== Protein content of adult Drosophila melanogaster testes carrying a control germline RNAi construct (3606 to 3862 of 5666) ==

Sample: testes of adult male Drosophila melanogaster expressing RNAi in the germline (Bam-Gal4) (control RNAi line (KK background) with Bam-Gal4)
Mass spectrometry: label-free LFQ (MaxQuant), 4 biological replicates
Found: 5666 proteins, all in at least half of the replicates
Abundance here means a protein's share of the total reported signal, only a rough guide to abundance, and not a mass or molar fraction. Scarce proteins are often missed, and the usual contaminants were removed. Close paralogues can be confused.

Dmel\CG34457 (IP12443p): 8.2 ppm; BcDNA:AT18358 (AT18358p): 8.2 ppm; APC10 (Anaphase-promoting complex subunit 10): 8.2 ppm; Dmel\CG5445 (LD03052p): 8.2 ppm; Mia40 (GEO12235p1): 8.2 ppm; Isha (Insulator su(Hw) mRNA adaptor, isoform D): 8.2 ppm; r2d2 (LD06392p): 8.2 ppm; NAA20: 8.2 ppm; Nasp (Nuclear autoantigenic sperm protein homolog): 8.1 ppm; CG11583 (Ribosome biogenesis protein BRX1 homolog): 8.1 ppm.
CG1295 (Uncharacterized protein, isoform C): 8.1 ppm, found in 3 of 4; CG14122 (Uncharacterized protein): 8.1 ppm, found in 3 of 4; Sgsh (N-sulfoglucosamine sulfohydrolase): 8.1 ppm, found in 3 of 4; CG13926 (Protein OPI10 homolog): 8.1 ppm; robl62A (Dynein light chain roadblock): 8.1 ppm; numb (Protein numb): 8.1 ppm; Smn (Survival motor neuron protein): 8.1 ppm; Ctl2 (Choline transporter-like 2): 8.1 ppm; Rtca (RNA 3'-terminal phosphate cyclase): 8 ppm, found in 3 of 4; Dmel\CG2663 (Uncharacterized protein, isoform A): 8 ppm.
fat-spondin (Spondin-1): 8 ppm; Dmel\CG7519 (Uncharacterized protein, isoform B): 8 ppm; Sec5 (Exocyst complex component 2): 8 ppm, found in 3 of 4; Dmel\CG7600 (Protein FAM91A1): 8 ppm; Rbcn-3B (Rabconnectin-3B, isoform A): 8 ppm, found in 3 of 4; dos (Protein daughter of sevenless): 8 ppm; BuGZ (Bub3 interacting GLEBS and zinc finger domain protein, isoform A): 8 ppm; Dmel\CG14456 (Uncharacterized protein, isoform A): 8 ppm; fwe (Calcium channel flower): 8 ppm; Dmel\CG9992 (GM01939p): 8 ppm.
CG5543 (Gastrulation defective protein 1 homolog): 7.9 ppm; Dmel\CG10793 (FI21292p1): 7.9 ppm; Herp (Homocysteine-induced endoplasmic reticulum protein, isoform A): 7.9 ppm; Abi (Abelson interacting protein, isoform C): 7.9 ppm; Rab30 (Ras-related protein Rab-30): 7.9 ppm; Dmel\CG13436 (Cilia- and flagella-associated protein 206): 7.9 ppm; stl (Stall, isoform C): 7.9 ppm; fs(1)K10 (DNA-binding protein K10): 7.9 ppm; Lamtor5 (Late endosomal/lysosomal adaptor and MAPK and MTOR activator 5): 7.9 ppm; Nab2 (Zinc finger CCCH domain-containing protein 14): 7.9 ppm.
Kdm5 (Lysine-specific demethylase 5): 7.9 ppm; DmRH27 (ATP-dependent RNA helicase DDX42): 7.9 ppm; topi (Testis-specific zinc finger protein topi): 7.9 ppm; Phm (Peptidylglycine alpha-hydroxylating monooxygenase): 7.9 ppm; gzl (E3 ubiquitin-protein ligase Godzilla): 7.8 ppm; mmy (UDP-N-acetylglucosamine diphosphorylase): 7.8 ppm; Dmel\CG11362 (Seminal fluid protein): 7.8 ppm; Art7 (Protein arginine N-methyltransferase 7): 7.8 ppm; kri (Uracil phosphoribosyltransferase homolog): 7.8 ppm; RhoGAP1A (GH15984p): 7.8 ppm.
Surf4 (Surfeit locus protein 4 homolog): 7.8 ppm; NimB5 (IP09831p): 7.8 ppm; Khkl2 (MIP04348p): 7.8 ppm; Dmel\CG14411 (FI17948p1): 7.8 ppm; mRpS14 (28S ribosomal protein S14, mitochondrial): 7.8 ppm; SmF (Small nuclear ribonucleoprotein F): 7.8 ppm; Dmel\CG4480 (IP08657p): 7.7 ppm; mRpL32 (Large ribosomal subunit protein bL32m): 7.7 ppm; Rab35 (LD21953p): 7.7 ppm, found in 3 of 4; Lerp (Lysosomal enzyme receptor protein): 7.7 ppm, found in 3 of 4.
GstZ1 (Probable maleylacetoacetate isomerase 1): 7.7 ppm; Prosbeta2R2 (proteasome endopeptidase complex): 7.7 ppm; Inx2 (Innexin inx2): 7.7 ppm; Ivd (Isovaleryl-CoA dehydrogenase, mitochondrial): 7.7 ppm; Vps33B (Vacuolar protein sorting 33B): 7.7 ppm, found in 3 of 4; Pcyt1 (choline-phosphate cytidylyltransferase): 7.7 ppm; Vps25 (Vacuolar protein-sorting-associated protein 25): 7.7 ppm; mRpS21 (Mitochondrial ribosomal protein S21, isoform A): 7.7 ppm; cmtr2 (Cap-specific mRNA (nucleoside-2'-O-)-methyltransferase 2): 7.7 ppm; CG17467 (Uncharacterized protein, isoform C): 7.7 ppm.
Dmel\CG14966 (RE68649p): 7.6 ppm; LysB/LysD/LysE (Lysozyme B): 7.6 ppm; Dmel\CG10332 (FI08233p): 7.6 ppm; Rab4 (small monomeric GTPase): 7.6 ppm; RhoL (Ras-like GTP-binding protein RhoL): 7.6 ppm; tilB (Protein tilB): 7.6 ppm; Root (Rootletin, isoform D): 7.6 ppm; sns (Sticks and stones, isoform A): 7.6 ppm; Cdk9 (Cyclin-dependent kinase 9): 7.6 ppm; Dmac2 (Distal membrane arm assembly component 2): 7.6 ppm.
Nop10 (H/ACA ribonucleoprotein complex subunit 3): 7.6 ppm; Dmel\CG15708 (AT21920p): 7.5 ppm; Dmel\CG13473 (Thioredoxin-1): 7.5 ppm, found in 3 of 4; Q9VDK6 (tRNA pseudouridine synthase): 7.5 ppm; Dmel\CG10909 (rRNA 2'-O-methyltransferase fibrillarin): 7.5 ppm; Nup205 (Nuclear pore complex protein Nup205): 7.5 ppm, found in 3 of 4; Cdep (FERM, ARHGEF and pleckstrin domain-containing protein 1): 7.5 ppm; Dmel\CG11298 (AT10824p): 7.5 ppm; Dmel\CG34133 (WD repeat-containing protein 44): 7.5 ppm; mr (Anaphase-promoting complex subunit 2): 7.5 ppm.
Gldc (Glycine cleavage system P protein): 7.5 ppm; Syx18 (Syntaxin-18): 7.5 ppm; unc-104 (Kinesin-like protein unc-104): 7.5 ppm; pal (Uncharacterized protein): 7.5 ppm; Epg5 (Ectopic P granules protein 5 homolog): 7.5 ppm; Sdc (Syndecan): 7.4 ppm; Cg17746 (protein-serine/threonine phosphatase): 7.4 ppm; stwl (Stonewall, isoform B): 7.4 ppm; Diap2 (Death-associated inhibitor of apoptosis 2): 7.4 ppm; Dmel\CG2076 (RH72958p): 7.4 ppm.
lectin-30A (IP20609p): 7.4 ppm; FLASH (FLICE-associated huge protein, isoform A): 7.4 ppm; PH4alphaNE2 (procollagen-proline 4-dioxygenase): 7.4 ppm; CG5532 (Transmembrane protein 14 homolog): 7.4 ppm; Tpl94D (Transition protein-like 94D, isoform B): 7.4 ppm; wrm1 (Wurmchen 1, isoform B): 7.3 ppm; Dmel\CG2955 (GH14206p): 7.3 ppm; CG33154 (GEO13458p1): 7.3 ppm; Dmel\CG11333 (Isochorismatase domain-containing protein 1): 7.3 ppm; CG31722 (Voltage-dependent anion-selective channel): 7.3 ppm.
CHMP2B (Charged multivesicular body protein 2b): 7.3 ppm; ENGase (Endo-beta-N-acetylglucosaminidase, isoform A): 7.3 ppm; Dmel\CG31861 (GEO11841p1): 7.3 ppm; Dmel\CG14671 (Vacuolar ATPase assembly protein VMA22): 7.3 ppm; Inx3 (Innexin inx3): 7.3 ppm; Dmel\CG7276 (Tctex1 domain-containing protein 2): 7.3 ppm; Dmel\CG10333 (Probable ATP-dependent RNA helicase DDX23): 7.3 ppm; snf (U1 small nuclear ribonucleoprotein A): 7.3 ppm; kmg (Kumgang): 7.2 ppm; Mvd (Diphosphomevalonate decarboxylase): 7.2 ppm.
mor (Moira, isoform B): 7.2 ppm; Tmep (SD03655p): 7.2 ppm, found in 3 of 4; Elmod (LD01482p): 7.2 ppm; Dmel\CG7049 (Sulfatase-modifying factor enzyme-like domain-containing protein): 7.2 ppm; Tsp42Ef (Tetraspanin): 7.2 ppm, found in 3 of 4; Mics1 (MIP04261p): 7.2 ppm, found in 3 of 4; Msh6 (Probable DNA mismatch repair protein Msh6): 7.2 ppm; Dnz1 (Palmitoyltransferase): 7.2 ppm, found in 3 of 4; CG3568 (ADP-ribosylarginine hydrolase CG3568): 7.2 ppm; Dmel\CG1951 (LD39455p): 7.2 ppm.
Hacd2 (Very-long-chain (3R)-3-hydroxyacyl-CoA dehydratase): 7.2 ppm, found in 3 of 4; wls (Protein wntless): 7.2 ppm; Efa6 (PH and SEC7 domain-containing protein): 7.1 ppm; Fas2 (Fasciclin-2): 7.1 ppm; SP555 (SPRY domain-containing SOCS box protein 3): 7.1 ppm; Dmel\CG5377 (FI07666p): 7.1 ppm; Rfc37 (Replication factor C subunit 2): 7.1 ppm; Dmel\CG10435 (LD44032p): 7.1 ppm; Q9VXA9 (RE04047p): 7.1 ppm; Dmel\CG6984 (Enoyl-CoA hydratase domain-containing protein 3, mitochondrial): 7.1 ppm.
Cdc7 (non-specific serine/threonine protein kinase Cdc7): 7.1 ppm; ymp (AT03213p): 7.1 ppm; PIG-N (GPI ethanolamine phosphate transferase 1): 7.1 ppm; PheRS-m (Probable phenylalanine--tRNA ligase, mitochondrial): 7.1 ppm; MEP-1 (MOG interacting and ectopic P-granules protein 1): 7 ppm; Atg7 (Ubiquitin-like modifier-activating enzyme ATG7): 7 ppm; Mal-A6 (alpha-glucosidase): 7 ppm; mei-38 (FI07204p): 7 ppm; rdgB (Protein retinal degeneration B): 7 ppm; key (NF-kappa-B essential modulator): 7 ppm.
Dmel\CG12684 (IP21517p): 7 ppm; Caper (Caper, isoform A): 7 ppm; Jasper (JIL-1 anchoring and stabilizing protein, isoform A): 7 ppm; EP3622 (Uncharacterized protein, isoform D): 7 ppm, found in 3 of 4; mbl (Muscleblind, isoform J): 7 ppm; Dmel\CG10834 (Dynein light chain roadblock): 6.9 ppm; Alsin2 (Putative RNA-binding protein Alsin2): 6.9 ppm; Tret1l (Trehalose transporter 1-like protein): 6.9 ppm; Pos (CCR4-NOT transcription complex subunit 9): 6.9 ppm; l(1)G0196 (Inositol hexakisphosphate and diphosphoinositol-pentakisphosphate kinase): 6.9 ppm.
Dmel\CG16852 (Uncharacterized protein): 6.9 ppm; Dme_CG7627 (FI20146p1): 6.9 ppm; Ssu72 (RNA polymerase II subunit A C-terminal domain phosphatase SSU72): 6.9 ppm; jdp (J domain-containing protein): 6.9 ppm; Pgam5-2 (Serine/threonine-protein phosphatase PGAM5, mitochondrial): 6.9 ppm; Naa20B (N-alpha-acetyltransferase 20): 6.9 ppm; CG5316 (Aprataxin-like protein): 6.9 ppm; CG1513-RA (Oxysterol-binding protein): 6.9 ppm; asl (Asterless): 6.8 ppm, found in 3 of 4; Chro (Chromator, isoform A): 6.8 ppm.
Dmel\CG12713 (CDAN1-interacting nuclease 1): 6.8 ppm, found in 2 of 4; UQCR-6.4L (Ubiquinol-cytochrome c reductase 6.4 kDa subunit-like): 6.8 ppm; Spec2 (CDC42 small effector protein homolog): 6.8 ppm; Lipt1 (LD05679p): 6.8 ppm; Tango11 (Transport and Golgi organization protein 11): 6.8 ppm; gek (Serine/threonine-protein kinase Genghis Khan): 6.8 ppm; Mic10b (MICOS complex subunit MIC10): 6.8 ppm, found in 3 of 4; Dmel\CG13423 (Bleomycin hydrolase): 6.8 ppm; Nup54 (Probable nucleoporin Nup54): 6.8 ppm; Su(var)2-10 (LD27861p): 6.8 ppm.
Dmel\CG8407 (Dynein light chain): 6.8 ppm; spag4 (Sperm-associated antigen 4): 6.8 ppm; Plekhm1 (Pleckstrin homology and RUN domain containing M1): 6.8 ppm, found in 3 of 4; Tbcc (LD34582p): 6.8 ppm; Ebp (Ejaculatory bulb-specific protein 1): 6.8 ppm; Dmel\CG11068 (AT20767p): 6.8 ppm; Dmel\CG31360 (GEO09656p1): 6.7 ppm; Zwilch (Protein zwilch): 6.7 ppm; CG8135 (LMBR1 domain-containing protein 2 homolog): 6.7 ppm; 10737 (Uncharacterized protein, isoform S): 6.7 ppm.
Taf10b (Transcription initiation factor TFIID subunit 10b): 6.7 ppm; Dmel\CG43077 (MIP06306p): 6.7 ppm; anon-EST:GressD1 (Uncharacterized protein, isoform A): 6.7 ppm; Cog6 (Conserved oligomeric Golgi complex subunit 6): 6.7 ppm; glob2 (Globin 2): 6.7 ppm; Obsc (Protein Obscurin): 6.7 ppm; BG:DS07851.5 (FI22161p1): 6.7 ppm; kay (Transcription factor kayak, isoforms A/B/F): 6.7 ppm; Dmel\CG32845 (peptidylprolyl isomerase): 6.6 ppm; Dmel\CG11226 (AT16729p): 6.6 ppm.
CG6550 (Threonylcarbamoyladenosine tRNA methylthiotransferase): 6.6 ppm; Sbat (N-alpha-acetyltransferase 38, NatC auxiliary subunit): 6.6 ppm; CG5340 (LD12611p): 6.6 ppm; CG6108 (Uncharacterized protein, isoform P): 6.6 ppm; Dmel\CG17744 (AT01876p): 6.6 ppm; Dmel\CG31525 (IP11180p): 6.6 ppm; FAM21 (WASH complex subunit 2): 6.6 ppm; Dmel\CG9536 (LD47671p): 6.6 ppm; Cap-D2 (Condensin complex subunit 1): 6.6 ppm; ECSIT (Evolutionarily conserved signaling intermediate in Toll pathway, mitochondrial): 6.6 ppm.
CG9951 (Coiled-coil domain-containing protein 22 homolog): 6.6 ppm; anon-EST:Posey262 (SD22308p): 6.6 ppm; Dmel\CG10919 (IP07908p): 6.6 ppm; CG3376-RA (Sphingomyelin phosphodiesterase): 6.6 ppm; GstT2 (Glutathione S transferase T2): 6.6 ppm; Exo84 (Exocyst complex component 8): 6.5 ppm; Cpr64Ab (Cuticular protein 64Ab): 6.5 ppm; Cht12 (Chitinase 12): 6.5 ppm; Dmel\CG14641 (Pre-mRNA-splicing factor RBM22): 6.5 ppm; tko (Small ribosomal subunit protein uS12m): 6.5 ppm.
ncm (Pre-mRNA-splicing factor CWC22 homolog): 6.5 ppm; Desat1 (Desaturase 1, isoform A): 6.5 ppm; SkpC (RT03845p): 6.5 ppm; par-6 (LD29223p): 6.5 ppm; Dmel\CG10550 (Uncharacterized protein, isoform B): 6.5 ppm; CSN1a (COP9 signalosome subunit 1a): 6.5 ppm; sbr (Nuclear RNA export factor 1): 6.5 ppm; aru (Arouser, isoform C): 6.5 ppm; Scamp (Secretory carrier-associated membrane protein): 6.5 ppm; Dmel\CG16989 (HEAT repeat-containing protein 6): 6.5 ppm.
Sec8 (Exocyst complex component 4): 6.5 ppm; Baldspot (Very long chain fatty acid elongase 6): 6.5 ppm; NK7.1 (NK7.1, isoform A): 6.5 ppm, found in 3 of 4; CG6857 (Mitochondrial import inner membrane translocase subunit): 6.5 ppm; Q8IQN9 (Palmitoyltransferase): 6.5 ppm; LSm7 (U6 snRNA-associated Sm-like protein LSm7): 6.4 ppm; Ocrl (EG:86E4.5 protein): 6.4 ppm; Dmel\CG8420 (LD42037p): 6.4 ppm; CG6537 (DET1- and DDB1-associated protein 1): 6.4 ppm; Pacs (AT03104p): 6.4 ppm.
anon-WO0140519.87 (GEO10302p1): 6.4 ppm; CT29612 (CHK kinase-like domain-containing protein): 6.4 ppm, found in 3 of 4; Ccz1 (Vacuolar fusion protein CCZ1 homolog): 6.4 ppm; dsh (Segment polarity protein dishevelled): 6.4 ppm; EMC6 (ER membrane protein complex subunit 6): 6.4 ppm; Dmel\CG30384 (Uncharacterized protein): 6.4 ppm; Pgam5 (Serine/threonine-protein phosphatase Pgam5, mitochondrial): 6.4 ppm; lic (mitogen-activated protein kinase kinase): 6.4 ppm; ProRS-m (Probable proline--tRNA ligase, mitochondrial): 6.4 ppm; Dmel\CG6511 (IP13783p): 6.4 ppm.
PGAP1 (GPI inositol-deacylase): 6.4 ppm, found in 3 of 4; MP1 (Melanization protease 1): 6.4 ppm; CG5412 (Esterase CG5412): 6.4 ppm; Pis (CDP-diacylglycerol--inositol 3-phosphatidyltransferase): 6.3 ppm; Arfip (Arfaptin): 6.3 ppm, found in 3 of 4; gi7299531 (Uncharacterized protein): 6.3 ppm; e(r) (Protein enhancer of rudimentary): 6.3 ppm.